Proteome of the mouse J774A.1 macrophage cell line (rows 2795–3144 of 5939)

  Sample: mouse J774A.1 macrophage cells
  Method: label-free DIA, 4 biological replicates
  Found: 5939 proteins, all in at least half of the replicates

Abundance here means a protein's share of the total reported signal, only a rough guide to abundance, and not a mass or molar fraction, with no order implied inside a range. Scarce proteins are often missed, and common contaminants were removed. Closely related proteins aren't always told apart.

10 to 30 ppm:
Abhd14b (Putative protein-lysine deacylase ABHD14B); Acbd5 (Acyl-CoA-binding domain-containing protein 5); Adk (Adenosine kinase); Adprh (ADP-ribosylhydrolase ARH1); Aga (N(4)-(beta-N-acetylglucosaminyl)-L-asparaginase); Agpat4 (1-acyl-sn-glycerol-3-phosphate acyltransferase delta); Aim2 (Interferon-inducible protein AIM2); Akap8l (A-kinase anchor protein 8-like); Aldh1l1 (Cytosolic 10-formyltetrahydrofolate dehydrogenase); Amfr (E3 ubiquitin-protein ligase AMFR); Ankrd17 (Ankyrin repeat domain-containing protein 17); Antkmt (Adenine nucleotide translocase lysine N-methyltransferase); Ap1g1 (AP-1 complex subunit gamma-1); Ap2s1 (AP-2 complex subunit sigma); Ap3s1 (AP-3 complex subunit sigma-1); Arfgap1 (ADP-ribosylation factor GTPase-activating protein 1); Arhgef10l (Rho guanine nucleotide exchange factor 10-like protein); Arhgef7 (Rho guanine nucleotide exchange factor 7); Arih1 (E3 ubiquitin-protein ligase ARIH1); Arl1 (ADP-ribosylation factor-like protein 1).
Arl2 (ADP-ribosylation factor-like protein 2); Arl3 (ADP-ribosylation factor-like protein 3); Armc10 (Armadillo repeat-containing protein 10); Arrb1 (Beta-arrestin-1); As3mt (Arsenite methyltransferase); Asf1b (Histone chaperone ASF1B); Atp2a3 (Sarcoplasmic/endoplasmic reticulum calcium ATPase 3); Atrx (Transcriptional regulator ATRX); Auh (Methylglutaconyl-CoA hydratase, mitochondrial); Bccip (BRCA2 and CDKN1A-interacting protein); Bcl10 (B-cell lymphoma/leukemia 10); Bnip1 (Vesicle transport protein SEC20); Bod1l (Biorientation of chromosomes in cell division protein 1-like 1); Brd3 (Bromodomain-containing protein 3); Brpf1 (Peregrin); Bud13 (BUD13 homolog); Ca13 (Carbonic anhydrase 13); Casp9 (Caspase-9); Cast (Calpastatin); Cbll1 (E3 ubiquitin-protein ligase Hakai).
Cc2d1b (Coiled-coil and C2 domain-containing protein 1B); Ccdc22 (Coiled-coil domain-containing protein 22); Ccdc59 (Thyroid transcription factor 1-associated protein 26); Cd72 (B-cell differentiation antigen CD72); Cdkn2aip (CDKN2A-interacting protein); Cfap20 (Cilia- and flagella-associated protein 20); Cggbp1 (CGG triplet repeat-binding protein 1); Champ1 (Chromosome alignment-maintaining phosphoprotein 1); Chchd1 (Small ribosomal subunit protein mS37); Clp1 (Polyribonucleotide 5'-hydroxyl-kinase Clp1); Clybl (Citramalyl-CoA lyase, mitochondrial); Cmtr1 (Cap-specific mRNA (nucleoside-2'-O-)-methyltransferase 1); Cnn2 (Calponin-2); Cnot2 (CCR4-NOT transcription complex subunit 2); Cnot9 (CCR4-NOT transcription complex subunit 9); Cog5 (Conserved oligomeric Golgi complex subunit 5); Coil (Coilin); Cox20 (Cytochrome c oxidase assembly protein COX20, mitochondrial); Cpt2 (Carnitine O-palmitoyltransferase 2, mitochondrial); Creld1 (Protein disulfide isomerase Creld1).
Crk (Adapter molecule crk); Cryl1 (Lambda-crystallin homolog); Cryz (Quinone oxidoreductase); Csf2ra (Granulocyte-macrophage colony-stimulating factor receptor subunit alpha); Cul4a (Cullin-4A); Cwc27 (Spliceosome-associated protein CWC27 homolog); Cxxc1 (CXXC-type zinc finger protein 1); Cyp27a1 (Sterol 26-hydroxylase, mitochondrial); Dcaf8 (DDB1- and CUL4-associated factor 8); Dck (Deoxycytidine kinase); Ddx20 (Probable ATP-dependent RNA helicase DDX20); Ddx51 (ATP-dependent RNA helicase DDX51); Dlg1 (Disks large homolog 1); Dnttip1 (Deoxynucleotidyltransferase terminal-interacting protein 1); Dok1 (Docking protein 1); Dok3 (Docking protein 3); Dpp9 (Dipeptidyl peptidase 9); Dtymk (Thymidylate kinase); Dus3l (tRNA-dihydrouridine(47) synthase [NAD(P)(+)]-like); Dynll2 (Dynein light chain 2, cytoplasmic).
Ech1 (Delta(3,5)-Delta(2,4)-dienoyl-CoA isomerase, mitochondrial); Echdc1 (Ethylmalonyl-CoA decarboxylase); Eci2 (Enoyl-CoA delta isomerase 2); Edc3 (Enhancer of mRNA-decapping protein 3); Eef1akmt1 (EEF1A lysine methyltransferase 1); Eefsec (Selenocysteine-specific elongation factor); Efl1 (Elongation factor-like GTPase 1); Ehmt2 (Histone-lysine N-methyltransferase EHMT2); Eif1ad (Probable RNA-binding protein EIF1AD); Elac2 (Zinc phosphodiesterase ELAC protein 2); Ell (RNA polymerase II elongation factor ELL); Elp1 (Elongator complex protein 1); Endod1 (Endonuclease domain-containing 1 protein); Eps8 (Epidermal growth factor receptor kinase substrate 8); Eri1 (3'-5' exoribonuclease 1); Exoc8 (Exocyst complex component 8); Fam98a (Protein FAM98A); Fcgrt (IgG receptor FcRn large subunit p51); Fdx1 (Adrenodoxin, mitochondrial); Fes (Tyrosine-protein kinase Fes/Fps).
Fli1 (Friend leukemia integration 1 transcription factor); Fmnl3 (Formin-like protein 3); Fsaf1 (40S small subunit processome assembly factor 1); Gde1 (Glycerophosphodiester phosphodiesterase 1); Glrx5 (Glutaredoxin-related protein 5, mitochondrial); Gmppa (Mannose-1-phosphate guanylyltransferase regulatory subunit alpha); Gna13 (Guanine nucleotide-binding protein subunit alpha-13); Gng12 (Guanine nucleotide-binding protein G(I)/G(S)/G(O) subunit gamma-12); Gnl1 (Guanine nucleotide-binding protein-like 1); Gnl3l (Guanine nucleotide-binding protein-like 3-like protein); Golga2 (Golgin subfamily A member 2); Golga5 (Golgin subfamily A member 5); Golga7 (Golgin subfamily A member 7); Golm1 (Golgi membrane protein 1); Gsk3a (Glycogen synthase kinase-3 alpha); Gsk3b (Glycogen synthase kinase-3 beta); Gtf2e1 (General transcription factor IIE subunit 1); Gtf3c5 (General transcription factor 3C polypeptide 5); Hacd3 (Very-long-chain (3R)-3-hydroxyacyl-CoA dehydratase 3); Hars2 (Histidine--tRNA ligase, mitochondrial).
Hdhd5 (Haloacid dehalogenase-like hydrolase domain-containing 5); Hpcal1 (Hippocalcin-like protein 1); Hpf1 (Histone PARylation factor 1); Hsdl1 (Inactive hydroxysteroid dehydrogenase-like protein 1); Hspa1l (Heat shock 70 kDa protein 1-like); Hypk (Huntingtin-interacting protein K); Icam2 (Intercellular adhesion molecule 2); Ifi203 (Interferon-activable protein 203); Ifi204 (Interferon-activable protein 204); Igfbp4 (Insulin-like growth factor-binding protein 4); Ikbkb (Inhibitor of nuclear factor kappa-B kinase subunit beta); Ing5 (Inhibitor of growth protein 5); Ints12 (Integrator complex subunit 12); Ints2 (Integrator complex subunit 2); Ints4 (Integrator complex subunit 4); Ipo4 (Importin-4); Irf2bp1 (Interferon regulatory factor 2-binding protein 1); Iscu (Iron-sulfur cluster assembly enzyme ISCU); Isg15 (Ubiquitin-like protein ISG15); Itgal (Integrin alpha-L).
Itm2c (Integral membrane protein 2C); Itsn1 (Intersectin-1); Jak1 (Tyrosine-protein kinase JAK1); Jmjd6 (Bifunctional arginine demethylase and lysyl-hydroxylase JMJD6); Jun (Transcription factor Jun); Kat7 (Histone acetyltransferase KAT7); Kif15 (Kinesin-like protein KIF15); Kif20a (Kinesin-like protein KIF20A); Kif22 (Kinesin-like protein KIF22); Kif2c (Kinesin-like protein KIF2C); Kif4 (Chromosome-associated kinesin KIF4); Klc1 (Kinesin light chain 1); Kpna6 (Importin subunit alpha-7); Lage3 (EKC/KEOPS complex subunit Lage3); Lamtor2 (Ragulator complex protein LAMTOR2); Lamtor3 (Ragulator complex protein LAMTOR3); Lars2 (Probable leucine--tRNA ligase, mitochondrial); Ldah (Lipid droplet-associated hydrolase); Lemd3 (Inner nuclear membrane protein Man1); Lims1 (LIM and senescent cell antigen-like-containing domain protein 1).
Lin7b/Lin7c/Lin7a (Protein lin-7 homolog B); Litaf (Lipopolysaccharide-induced tumor necrosis factor-alpha factor homolog); Lpl (Lipoprotein lipase); Lsm2 (U6 snRNA-associated Sm-like protein LSm2); Ltv1 (Protein LTV1 homolog); Map2k3 (Dual specificity mitogen-activated protein kinase kinase 3); Map2k4 (Dual specificity mitogen-activated protein kinase kinase 4); Map3k20 (Mitogen-activated protein kinase kinase kinase 20); Map4k4 (Mitogen-activated protein kinase kinase kinase kinase 4); Mapre2 (Microtubule-associated protein RP/EB family member 2); Mark2 (Serine/threonine-protein kinase MARK2); Mbd2 (Methyl-CpG-binding domain protein 2); Mdc1 (Mediator of DNA damage checkpoint protein 1); Med25 (Mediator of RNA polymerase II transcription subunit 25); Mmgt2 (Membrane magnesium transporter 2); Morc3 (MORC family CW-type zinc finger protein 3); Mov10 (Putative helicase MOV-10); Mrpl3 (Large ribosomal subunit protein uL3m); Mrpl48 (Large ribosomal subunit protein mL48); Mrpl49 (Large ribosomal subunit protein mL49).
Mrpl53 (Large ribosomal subunit protein mL53); Mt2 (Metallothionein-2); Mtg1 (Mitochondrial ribosome-associated GTPase 1); Myd88 (Myeloid differentiation primary response protein MyD88); Myo5b/Myo5a (Unconventional myosin-Vb); Myo9b (Unconventional myosin-IXb); Naxd (ATP-dependent (S)-NAD(P)H-hydrate dehydratase); Nbeal2 (Neurobeachin-like protein 2); Ndufs4 (NADH dehydrogenase [ubiquinone] iron-sulfur protein 4, mitochondrial); Nelfe (Negative elongation factor E); Nfkb2 (Nuclear factor NF-kappa-B p100 subunit); Nkrf (NF-kappa-B-repressing factor); Ntmt1 (N-terminal Xaa-Pro-Lys N-methyltransferase 1); Nub1 (NEDD8 ultimate buster 1); Nudt16l1 (Tudor-interacting repair regulator protein); Numb (Protein numb homolog); Nup37 (Nucleoporin Nup37); Osbp (Oxysterol-binding protein 1); P2rx4 (P2X purinoceptor 4); P2rx7 (P2X purinoceptor 7).
Pak3/Pak2 (Serine/threonine-protein kinase PAK 3); Papss1 (Bifunctional 3'-phosphoadenosine 5'-phosphosulfate synthase 1); Pc (Pyruvate carboxylase, mitochondrial); Pccb (Propionyl-CoA carboxylase beta chain, mitochondrial); Pcid2 (PCI domain-containing protein 2); Pcyox1l (Prenylcysteine oxidase 1-like); Pdcd2 (Programmed cell death protein 2); Pdcl3 (Phosducin-like protein 3); Pdlim2 (PDZ and LIM domain protein 2); Pdlim7 (PDZ and LIM domain protein 7); Peak1 (Inactive tyrosine-protein kinase PEAK1); Pecr (Peroxisomal trans-2-enoyl-CoA reductase); Phf14 (PHD finger protein 14); Phpt1 (14 kDa phosphohistidine phosphatase); Plekho1 (Pleckstrin homology domain-containing family O member 1); Pogz (Pogo transposable element with ZNF domain); Polr1e (DNA-directed RNA polymerase I subunit RPA49); Polr1g (DNA-directed RNA polymerase I subunit RPA34); Polr2l (DNA-directed RNA polymerases I, II, and III subunit RPABC5); Pon2 (Serum paraoxonase/arylesterase 2).
Pop4 (Ribonuclease P protein subunit p29); Ppa2 (Inorganic pyrophosphatase 2, mitochondrial); Ppil3 (Peptidyl-prolyl cis-trans isomerase-like 3); Ppil4 (Peptidyl-prolyl cis-trans isomerase-like 4); Ppm1a (Protein phosphatase 1A); Ppox (Protoporphyrinogen oxidase); Ppp1r21 (Protein phosphatase 1 regulatory subunit 21); Ppp1r8 (Nuclear inhibitor of protein phosphatase 1); Ppp2r1b (Serine/threonine-protein phosphatase 2A 65 kDa regulatory subunit A beta isoform); Ppp2r5a (Serine/threonine-protein phosphatase 2A 56 kDa regulatory subunit alpha isoform); Praf2 (PRA1 family protein 2); Prrc1 (Protein PRRC1); Prxl2a (Peroxiredoxin-like 2A); Prxl2b (Prostamide/prostaglandin F synthase); Psd4 (PH and SEC7 domain-containing protein 4); Psen2 (Presenilin-2); Psmg2 (Proteasome assembly chaperone 2); Ptp4a1 (Protein tyrosine phosphatase type IVA 1); Ptpmt1 (Phosphatidylglycerophosphatase and protein-tyrosine phosphatase 1); Ptpn11 (Tyrosine-protein phosphatase non-receptor type 11).
Pus1 (Pseudouridylate synthase 1 homolog); Q3U6N9 (UPF0488 protein C8orf33 homolog); Q6PIU9 (Uncharacterized protein FLJ45252 homolog); Q8R3Y5 (Uncharacterized protein C19orf47 homolog); Rab22a (Ras-related protein Rab-22A); Rars2 (Probable arginine--tRNA ligase, mitochondrial); Rbbp6 (E3 ubiquitin-protein ligase RBBP6); Rbm24/Rbm38 (RNA-binding protein 24); Rbm4/Rbm4b (RNA-binding protein 4); Rbm42 (RNA-binding protein 42); Rcn2 (Reticulocalbin-2); Rdh10 (Retinol dehydrogenase 10); Retreg1 (Reticulophagy regulator 1); Ric8a (Chaperone Ric-8A); Rida (2-iminobutanoate/2-iminopropanoate deaminase); Rmdn3 (Regulator of microtubule dynamics protein 3); Rnf2 (E3 ubiquitin-protein ligase RING2); Rnf20 (E3 ubiquitin-protein ligase BRE1A); Rpa3 (Replication protein A 14 kDa subunit); Rpp30 (Ribonuclease P protein subunit p30).
RtcA (RNA 3'-terminal phosphate cyclase); Sap130 (Histone deacetylase complex subunit SAP130); Sap30bp (SAP30-binding protein); Sars2 (Serine--tRNA ligase, mitochondrial); Scaf4 (SR-related and CTD-associated factor 4); Scarb2 (Lysosome membrane protein 2); Sco1 (Protein SCO1 homolog, mitochondrial); Sdc4 (Syndecan-4); Sdf2 (Stromal cell-derived factor 2); Sdhc (Succinate dehydrogenase cytochrome b560 subunit, mitochondrial); Septin6 (Septin-6); Septin8 (Septin-8); Slc12a7 (Solute carrier family 12 member 7); Slc15a4 (Solute carrier family 15 member 4); Slc16a1 (Monocarboxylate transporter 1); Slc25a20 (Mitochondrial carnitine/acylcarnitine carrier protein); Slc30a7 (Zinc transporter 7); Slc38a10 (Solute carrier family 38 member 10); Slc43a2 (Large neutral amino acids transporter small subunit 4); Slfn9 (Schlafen family member 9).
Smap2 (Stromal membrane-associated protein 2); Smarcd1 (SWI/SNF-related matrix-associated actin-dependent regulator of chromatin subfamily D member 1); Snip1 (Smad nuclear-interacting protein 1); Spag7 (Sperm-associated antigen 7); Spast (Spastin); Spats2 (Spermatogenesis-associated serine-rich protein 2); Spg21 (Maspardin); Sptbn1 (Spectrin beta chain, non-erythrocytic 1); Srfbp1 (Serum response factor-binding protein 1); Stam2 (Signal transducing adapter molecule 2); Stk24 (Serine/threonine-protein kinase 24); Stk38 (Serine/threonine-protein kinase 38); Strn3 (Striatin-3); Stxbp1 (Syntaxin-binding protein 1); Sugp1 (SURP and G-patch domain-containing protein 1); Syf2 (Pre-mRNA-splicing factor SYF2); Synj2bp (Synaptojanin-2-binding protein); Taf12 (Transcription initiation factor TFIID subunit 12); Taok3 (Serine/threonine-protein kinase TAO3); Tbk1 (Serine/threonine-protein kinase TBK1).
Tfe3 (Transcription factor E3); Tgfbi (Transforming growth factor-beta-induced protein ig-h3); Tia1 (Cytotoxic granule associated RNA binding protein TIA1); Tiprl (TIP41-like protein); Tle3 (Transducin-like enhancer protein 3); Tm9sf1 (Transmembrane 9 superfamily member 1); Tmem106b (Transmembrane protein 106B); Tmem63a (Mechanosensitive cation channel TMEM63A); Tom1 (Target of Myb1 membrane trafficking protein); Tomm22 (Mitochondrial import receptor subunit TOM22 homolog); Tor1aip2 (Torsin-1A-interacting protein 2); Tor2a (Torsin-2A); Tox4 (TOX high mobility group box family member 4); Tp53bp1 (TP53-binding protein 1); Tp53rkb (EKC/KEOPS complex subunit Tp53rkb); Trabd (TraB domain-containing protein); Tradd (Tumor necrosis factor receptor type 1-associated DEATH domain protein); Trappc5 (Trafficking protein particle complex subunit 5); Trim14 (Tripartite motif-containing protein 14); Trim47 (E3 ubiquitin-protein ligase TRIM47).
Trip13 (Pachytene checkpoint protein 2 homolog); Trmt1l (tRNA (guanine(27)-N(2))-dimethyltransferase); Tsfm (Elongation factor Ts, mitochondrial); Txnip (Thioredoxin-interacting protein); Ube2a (Ubiquitin-conjugating enzyme E2 A); Ube2f (NEDD8-conjugating enzyme UBE2F); Ube4b (Ubiquitin conjugation factor E4 B); Ubfd1 (Ubiquitin domain-containing protein UBFD1); Uchl3 (Ubiquitin carboxyl-terminal hydrolase isozyme L3); Uqcc5 (Ubiquinol-cytochrome c reductase complex assembly factor 5); Use1 (Vesicle transport protein USE1); Usf2 (Upstream stimulatory factor 2); Usp9x (Ubiquitin carboxyl-terminal hydrolase 9X); Utp23 (rRNA-processing protein UTP23 homolog); Vps18 (Vacuolar protein sorting-associated protein 18 homolog); Vps36 (Vacuolar protein-sorting-associated protein 36); Vps45 (Vacuolar protein sorting-associated protein 45); Vps4a (Vacuolar protein sorting-associated protein 4A); Vps72 (Vacuolar protein sorting-associated protein 72 homolog); Washc5 (WASH complex subunit 5).
Wdr26 (WD repeat-containing protein 26); Wdr76 (WD repeat-containing protein 76); Wdr91 (WD repeat-containing protein 91); Xdh (Xanthine dehydrogenase/oxidase); Xpnpep3 (Xaa-Pro aminopeptidase 3); Ypel5 (Protein yippee-like 5); Ythdf3 (YTH domain-containing family protein 3); Zc3h4 (Zinc finger CCCH domain-containing protein 4); Znf592 (Zinc finger protein 592); Znhit6 (Box C/D snoRNA protein 1).